**MAT1A, S-adenosylmethionine synthase, Sus scrofa**

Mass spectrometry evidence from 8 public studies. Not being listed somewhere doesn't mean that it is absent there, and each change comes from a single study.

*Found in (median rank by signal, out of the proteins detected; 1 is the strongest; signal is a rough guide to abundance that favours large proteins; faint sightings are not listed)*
- liver [no. 200 of 3700 (2 studies, 160 to 240)]
- pancreas [no. 600 of 6900 (1 study)]
- pancreatic ductal organoids [no. 3100 of 8300 (1 study)]

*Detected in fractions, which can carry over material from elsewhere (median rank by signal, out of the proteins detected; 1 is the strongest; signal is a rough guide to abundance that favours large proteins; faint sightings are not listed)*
- liver, microsomes [no. 78 of 1600 (1 study)]
- liver, cytosol [no. 83 of 1300 (1 study)]
- liver, microsomes [no. 170 of 1800 (1 study)]
- seminal plasma, extracellular vesicles [no. 240 of 1700 (2 studies, 180 to 280)]